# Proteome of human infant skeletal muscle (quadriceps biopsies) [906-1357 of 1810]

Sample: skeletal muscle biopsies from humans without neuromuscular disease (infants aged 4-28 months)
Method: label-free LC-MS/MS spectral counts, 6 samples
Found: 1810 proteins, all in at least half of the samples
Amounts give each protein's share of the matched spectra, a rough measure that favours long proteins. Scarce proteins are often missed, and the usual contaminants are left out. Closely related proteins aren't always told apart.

gene_name	accession	share (ppm)	seen_in
ACSL3	O95573	130	6/6
CHCHD3	Q9NX63	130	6/6
PROB1	E7EW31	130	5/6
PPP3CB	P16298	130	6/6
VWF	P04275	130	4/6
HMGB1	P09429	130	6/6
SVIL	O95425	130	5/6
ABLIM2	Q6H8Q1	130	6/6
RPS12	P25398	130	6/6
SNX3	O60493	130	4/6
SORBS1	Q9BX66	130	6/6
GLRX	P35754	130	6/6
FKBP1A	P62942	130	6/6
NT5C1A	Q9BXI3	130	5/6
RAB1B	Q9H0U4	130	6/6
NDUFB8	O95169	130	6/6
EIF3M	Q7L2H7	130	6/6
S100A4	P26447	130	6/6
ACSS1	Q9NUB1	130	5/6
GCN1	Q92616	130	5/6
PPIF	P30405	130	6/6
VAPB	O95292	130	6/6
RPS17	P08708	130	6/6
SDHC	Q99643	130	6/6
FABP5	Q01469	130	5/6
FARSA	Q9Y285	120	5/6
HRG	P04196	120	5/6
ABHD14B	Q96IU4	120	6/6
DBT	P11182	120	5/6
SET	Q01105	120	6/6
STAT3	P40763	120	6/6
ACOT9	Q9Y305	120	4/6
NIPSNAP3A	Q9UFN0	120	4/6
ACTR2	P61160	120	5/6
HDHD2	Q9H0R4	120	6/6
THBS4	P35443	120	4/6
DPT	Q07507	120	4/6
EIF4H	Q15056	120	6/6
IDH3G	P51553	120	6/6
CAVIN2	O95810	120	6/6
TECR	Q9NZ01	120	6/6
TXNL1	O43396	120	6/6
SLMAP	Q14BN4	120	6/6
NSF	P46459	120	5/6
PANK4	Q9NVE7	120	6/6
AKR1C3	P42330	120	5/6
DNM2	P50570	120	6/6
EIF5	P55010	120	6/6
GMPR	P36959	120	5/6
TACC2	O95359	120	4/6
PUDP	Q08623	120	6/6
OPLAH	O14841	120	5/6
PIN1	Q13526	120	6/6
EIF2S1	P05198	120	5/6
TOLLIP	Q9H0E2	120	6/6
IMPA2	O14732	120	6/6
MFAP4	P55083	120	6/6
CUL5	Q93034	120	6/6
CZIB	Q9NWV4	120	6/6
ATP5MJ	P56378	120	6/6
PTGR1	Q14914	120	4/6
COPS3	Q9UNS2	120	6/6
PYGB	P11216	120	3/6
NAPRT	Q6XQN6	120	5/6
ABCB6	Q9NP58	120	4/6
PTCD3	Q96EY7	120	6/6
ALAD	P13716	110	5/6
RPL13A	P40429	110	5/6
RTRAF	Q9Y224	110	5/6
HDHD5	Q9BXW7	110	5/6
TMEM126A	Q9H061	110	5/6
PAFAH1B2	P68402	110	6/6
APMAP	Q9HDC9	110	6/6
RPL3L	Q92901	110	6/6
MPST	P25325	110	6/6
OSBPL1A	Q9BXW6	110	6/6
ATAD3A	Q9NVI7	110	5/6
MAPK12	P53778	110	5/6
RPL36	Q9Y3U8	110	5/6
ANK1	P16157	110	5/6
SERPINF1	P36955	110	5/6
SQSTM1	Q13501	110	6/6
MYL12A	P19105	110	6/6
GPX3	P22352	110	6/6
RAB5A	P20339	110	6/6
SEPTIN7	Q16181	110	4/6
LIMCH1	Q9UPQ0	110	5/6
DHRS7B	Q6IAN0	110	6/6
EEA1	Q15075	110	4/6
C11orf54	Q9H0W9	110	6/6
CLIC5	Q9NZA1	110	6/6
COPB1	P53618	110	4/6
FBLN1	P23142	110	3/6
CFH	P08603	110	4/6
DHRS7C	A6NNS2	110	6/6
SDR39U1	Q9NRG7	110	6/6
HSPB8	Q9UJY1	110	6/6
TMT1A	Q9H8H3	110	6/6
DNAJC11	Q9NVH1	110	6/6
H2AZ1	P0C0S5	110	6/6
IGFN1	Q86VF2	110	3/6
PTGES3	Q15185	110	6/6
FTL	P02792	110	5/6
COQ7	Q99807	110	6/6
ATP5F1EP2	Q5VTU8	110	6/6
NDUFB4	O95168	110	6/6
MUC19	Q7Z5P9	110	6/6
UQCR11	O14957	110	6/6
MUSTN1	Q8IVN3	110	6/6
ARPC1A	Q92747	110	5/6
NT5C	Q8TCD5	110	5/6
SYNE2	Q8WXH0	100	5/6
CRKL	P46109	100	5/6
EIF4G2	P78344	100	6/6
SEC22B	O75396	100	5/6
MIF	P14174	100	6/6
GPS1	Q13098	100	5/6
RPL11	P62913	100	5/6
SSB	P05455	100	3/6
RRAS	P10301	100	5/6
MAP1LC3B2	A6NCE7	100	6/6
PPP1R3A	Q16821	100	6/6
BLMH	Q13867	100	5/6
DNAJA4	Q8WW22	100	6/6
MYH4	Q9Y623	100	5/6
RPS21	P63220	100	5/6
AZGP1	P25311	100	6/6
PRKCSH	P14314	100	5/6
DSTN	P60981	100	6/6
PSMB7	Q99436	100	6/6
USP9X	Q93008	100	6/6
RPL18	Q07020	100	6/6
PURA	Q00577	100	6/6
MT-CYB	P00156	100	5/6
PSMB6	P28072	100	6/6
TSN	Q15631	100	6/6
RPL5	P46777	100	5/6
SEC23A	Q15436	100	5/6
APOD	P05090	100	4/6
MYBPH	Q13203	100	4/6
HNRNPA3	P51991	100	5/6
CMA1	P23946	100	5/6
TINAGL1	Q9GZM7	100	4/6
IARS1	P41252	99	4/6
ITIH5	Q86UX2	99	3/6
GPX4	P36969	99	6/6
AARS1	P49588	99	4/6
PTPA	Q15257	98	6/6
NDUFA7	O95182	98	6/6
ME2	P23368	97	6/6
TMEM205	Q6UW68	97	6/6
ADIPOQ	Q15848	96	6/6
F13A1	P00488	96	4/6
SHMT2	P34897	96	6/6
VPS26A	O75436	95	3/6
SMTNL2	Q2TAL5	95	4/6
JUP	P14923	95	3/6
MAP2K3	P46734	95	6/6
FAH	P16930	95	5/6
MTX1	Q13505	95	5/6
RPL23	P62829	95	5/6
HNRNPR	O43390	94	4/6
CLIP1	P30622	94	6/6
ATP5IF1	Q9UII2	94	6/6
SND1	Q7KZF4	94	5/6
SERPINH1	P50454	94	5/6
NEDD8	Q15843	94	6/6
NSFL1C	Q9UNZ2	94	5/6
APOA4	P06727	94	5/6
YKT6	O15498	94	6/6
FN3K	Q9H479	94	6/6
RPL26	P61254	94	6/6
FECH	P22830	93	6/6
GNAI2	P04899	93	4/6
BSG	P35613	93	6/6
COMT	P21964	93	5/6
ELOC	Q15369	93	6/6
TPM4	P67936	93	4/6
RPS26	P62854	93	6/6
HRC	P23327	93	6/6
NHLRC2	Q8NBF2	93	5/6
USP7	Q93009	93	5/6
PSMD14	O00487	92	6/6
APRT	P07741	92	4/6
MICU1	Q9BPX6	92	6/6
ATP5MK	Q96IX5	92	6/6
MAPRE2	Q15555	92	5/6
PCBD1	P61457	92	5/6
LAMTOR3	Q9UHA4	92	6/6
TMEM143	Q96AN5	92	5/6
FAHD1	Q6P587	91	6/6
CLU	P10909	91	5/6
TUBB2A	Q13885	91	6/6
NME1	P15531	91	6/6
NDUFAF4	Q9P032	91	6/6
RPL37A	P61513	91	6/6
SYNC	Q9H7C4	91	6/6
SCFD1	Q8WVM8	91	6/6
RPS15	P62841	91	6/6
RPL22	P35268	91	6/6
RPL18A	Q02543	91	5/6
PTBP1	P26599	90	5/6
RNPEP	Q9H4A4	90	6/6
NDUFB3	O43676	90	6/6
FNTA	P49354	90	5/6
AMBP	P02760	90	5/6
ITIH1	P19827	90	5/6
HNRNPH1	P31943	90	5/6
MCCC2	Q9HCC0	89	4/6
PRPF8	Q6P2Q9	89	4/6
CUL4A	Q13619	89	4/6
RPL10	P27635	88	4/6
UBR4	Q5T4S7	88	4/6
TMED10	P49755	88	4/6
EFEMP1	Q12805	87	3/6
H2BC26	Q8N257	86	6/6
APCS	P02743	85	5/6
RPL31	P62899	85	5/6
IMPA1	P29218	84	6/6
RPL19	P84098	84	6/6
MYL6	P60660	84	6/6
GNA11	P29992	84	6/6
SURF4	O15260	84	5/6
RPL8	P62917	84	6/6
AHSA1	O95433	84	5/6
CYB5B	O43169	83	6/6
RPLP1	P05386	83	6/6
COPS6	Q7L5N1	83	5/6
TPPP3	Q9BW30	82	5/6
ERAP1	Q9NZ08	82	4/6
HNRNPL	P14866	82	6/6
SKIC8	Q9GZS3	82	5/6
PPA2	Q9H2U2	82	6/6
TOMM40	O96008	82	6/6
MAP2K2	P36507	82	4/6
EHBP1L1	Q8N3D4	82	3/6
BPGM	P07738	82	5/6
LAMTOR1	Q6IAA8	82	5/6
ILF3	Q12906	82	5/6
COBL	O75128	82	5/6
RPL13	P26373	81	6/6
PSMD5	Q16401	81	4/6
HSPH1	Q92598	81	4/6
COPS8	Q99627	81	5/6
CACNG1	Q06432	81	5/6
TRIM54	Q9BYV2	81	4/6
TIMM44	O43615	81	4/6
SEC31A	O94979	81	4/6
RAC1	P63000	81	5/6
PGRMC2	O15173	80	6/6
JSRP1	Q96MG2	80	5/6
ISOC1	Q96CN7	80	6/6
EIF2S3B	Q2VIR3	80	6/6
SLC25A6	P12236	80	5/6
OSBP	P22059	80	6/6
KGD4	P82909	80	6/6
VBP1	P61758	80	6/6
EPDR1	Q9UM22	80	4/6
AIMP1	Q12904	80	5/6
HARS1	P12081	80	5/6
TIMM50	Q3ZCQ8	80	5/6
PSMD4	P55036	80	4/6
PRKG1	Q13976	79	4/6
MGLL	Q99685	79	5/6
AP1B1	Q10567	79	5/6
MRPS34	P82930	79	5/6
PARP1	P09874	79	4/6
EZR	P15311	79	5/6
PCBP2	Q15366	79	5/6
CPNE3	O75131	79	5/6
RBMX	P38159	79	4/6
F2	P00734	78	5/6
ADHFE1	Q8IWW8	78	3/6
EIF3B	P55884	78	4/6
RPS11	P62280	78	4/6
CPPED1	Q9BRF8	78	5/6
GART	P22102	78	4/6
CKAP4	Q07065	77	3/6
FLNB	O75369	77	3/6
COL5A3	P25940	77	4/6
TFRC	P02786	76	3/6
PCBD2	Q9H0N5	74	5/6
PDXK	O00764	73	6/6
PML	P29590	73	6/6
SMS	P52788	72	6/6
LGALS3	P17931	72	3/6
HINT2	Q9BX68	72	6/6
EIF3F	O00303	72	4/6
CLEC3B	P05452	72	5/6
CPNE1	Q99829	72	5/6
EIF3CL	B5ME19	72	4/6
GPNMB	Q14956	72	3/6
HLA-A	P04439	72	3/6
CAVIN3	Q969G5	72	5/6
ERP29	P30040	71	4/6
PSAP	P07602	71	4/6
MT-ND2	P03891	71	5/6
LASP1	Q14847	71	5/6
RPL35	P42766	71	6/6
RPL38	P63173	71	5/6
KLC1	Q07866	71	4/6
RTN3	O95197	71	4/6
RMDN1	Q96DB5	71	5/6
ATL2	Q8NHH9	71	4/6
KCTD12	Q96CX2	71	5/6
UROD	P06132	71	5/6
XPNPEP1	Q9NQW7	71	5/6
ARHGDIB	P52566	71	5/6
ANK2	Q01484	71	5/6
PRKRA	O75569	70	6/6
CAMK2G	Q13555	70	6/6
MRPS35	P82673	70	6/6
EPM2A	O95278	70	5/6
GSTZ1	O43708	70	4/6
FITM1	A5D6W6	70	5/6
ABCF1	Q8NE71	70	5/6
AP2A2	O94973	70	4/6
UFD1	Q92890	70	5/6
RBM3	P98179	70	5/6
NAP1L1	P55209	70	4/6
NDUFB1	O75438	70	5/6
RPL21	P46778	69	5/6
CDS2	O95674	69	6/6
VTA1	Q9NP79	69	6/6
OPTN	Q96CV9	69	6/6
GSTM4	Q03013	69	6/6
ACSS2	Q9NR19	69	5/6
TOMM70	O94826	69	4/6
ARPC5L	Q9BPX5	69	5/6
IBA57	Q5T440	69	4/6
HSPB3	Q12988	69	4/6
RPS6	P62753	69	5/6
PCCB	P05166	69	5/6
U2AF1	Q01081	69	5/6
NOS1	P29475	69	5/6
APPL1	Q9UKG1	68	3/6
PPP1R12B	O60237	68	5/6
REEP5	Q00765	68	5/6
RTCA	O00442	68	3/6
GSTT1	P30711	68	3/6
NPEPL1	Q8NDH3	68	5/6
RRAS2	P62070	68	5/6
SNRPD3	P62318	68	5/6
EIF3D	O15371	68	5/6
DYNC1LI1	Q9Y6G9	68	5/6
H2AC7	P20671	68	4/6
AGO2	Q9UKV8	67	4/6
AP2M1	Q96CW1	67	4/6
NAGK	Q9UJ70	67	4/6
ARPC3	O15145	67	4/6
HLA-DRA	P01903	67	4/6
COPG1	Q9Y678	67	3/6
CYRIB	Q9NUQ9	67	3/6
RPL27	P61353	66	4/6
FBL	P22087	66	4/6
AGK	Q53H12	66	4/6
MFAP5	Q13361	66	4/6
MARS1	P56192	66	3/6
CMAS	Q8NFW8	66	3/6
ACADSB	P45954	65	3/6
SOD3	P08294	65	3/6
RPL35A	P18077	65	3/6
COL5A2	P05997	65	3/6
SCRN3	Q0VDG4	62	4/6
PRMT1	Q99873	61	6/6
TACO1	Q9BSH4	61	6/6
SAR1A	Q9NR31	61	6/6
GOLT1B	Q9Y3E0	61	6/6
TIPRL	O75663	61	6/6
STAC3	Q96MF2	61	6/6
MAPK14	Q16539	61	6/6
COQ5	Q5HYK3	61	6/6
CAPG	P40121	61	3/6
HBS1L	Q9Y450	60	4/6
SRSF1	Q07955	60	3/6
HIGD1A	Q9Y241	60	6/6
SMDT1	Q9H4I9	60	6/6
MAPK1	P28482	60	4/6
VCAN	P13611	60	3/6
ATP6V1E1	P36543	60	3/6
ATP5PF	P18859	60	4/6
ACY1	Q03154	60	5/6
B2M	P61769	60	4/6
NDUFA8	P51970	59	4/6
DDX19A	Q9NUU7	59	6/6
ABCA3	Q99758	59	5/6
MAVS	Q7Z434	59	5/6
RTN4IP1	Q8WWV3	59	5/6
CENPF	P49454	59	4/6
MTPN	P58546	59	6/6
IGKV3-20	P01619	59	5/6
AARSD1	Q9BTE6	59	6/6
YWHAQ	P27348	59	6/6
GCDH	Q92947	59	6/6
EIF4B	P23588	59	5/6
METAP2	P50579	59	5/6
MCEE	Q96PE7	59	5/6
SCP2	P22307	59	5/6
STT3A	P46977	59	6/6
SNRPB	P14678	59	6/6
UBA2	Q9UBT2	59	5/6
ANXA3	P12429	59	4/6
SAMHD1	Q9Y3Z3	59	3/6
EIF4E	P06730	58	5/6
EIF3H	O15372	58	4/6
SRSF2	Q01130	58	5/6
LANCL2	Q9NS86	58	5/6
MAPRE3	Q9UPY8	58	5/6
INF2	Q27J81	58	3/6
MCAM	P43121	58	3/6
ACP1	P24666	58	6/6
ANP32A	P39687	58	5/6
CRIP2	P52943	58	6/6
ART3	Q13508	58	4/6
GGCT	O75223	58	5/6
RPS5	P46782	58	4/6
PRDX4	Q13162	58	4/6
NUCB1	Q02818	58	4/6
PLN	P26678	58	4/6
VPS25	Q9BRG1	58	4/6
ARL1	P40616	58	4/6
HSPA12A	O43301	58	4/6
UBR3	Q6ZT12	58	6/6
ERGIC1	Q969X5	58	4/6
COASY	Q13057	58	4/6
SERPINF2	P08697	58	4/6
AFM	P43652	58	4/6
STIM1	Q13586	58	5/6
PRXL2A	Q9BRX8	58	5/6
PPP3R1	P63098	58	5/6
ENOPH1	Q9UHY7	58	4/6
PLGRKT	Q9HBL7	57	5/6
RPL14	P50914	57	5/6
SNRPD1	P62314	57	5/6
UBAC1	Q9BSL1	57	5/6
ECHDC2	Q86YB7	57	5/6
PGP	A6NDG6	57	5/6
C9	P02748	57	5/6
HNRNPUL2	Q1KMD3	57	5/6
EFHD1	Q9BUP0	57	4/6
TSFM	P43897	57	4/6
MICU2	Q8IYU8	57	4/6
RAB5B	P61020	57	4/6
TUBB4A	P04350	56	4/6
CILP	O75339	56	4/6
PITRM1	Q5JRX3	56	4/6
ABHD10	Q9NUJ1	56	4/6
SPAG9	O60271	56	4/6
IMPDH2	P12268	56	4/6
RAB21	Q9UL25	56	4/6
BPNT2	Q9NX62	56	4/6
BPHL	Q86WA6	56	4/6